## Equus caballus glutathione S-transferase zeta 1 (GSTZ1)

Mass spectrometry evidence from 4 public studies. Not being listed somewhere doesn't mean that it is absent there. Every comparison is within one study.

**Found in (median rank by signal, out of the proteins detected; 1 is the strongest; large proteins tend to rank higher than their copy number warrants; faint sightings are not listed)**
• right ventricle | #550 of 4600 (1 study)
• left ventricle | #520 of 3600 (2 studies, 480 to 550)
• right atrium | #550 of 3900 (2 studies, 530 to 560)
• left atrium | #580 of 3100 (3 studies, 420 to 600)
• common digital extensor tendon | #2200 of 3800 (1 study)
• superficial digital flexor tendon | #2500 of 4600 (1 study)
• deep digital flexor tendon | #2600 of 3900 (1 study)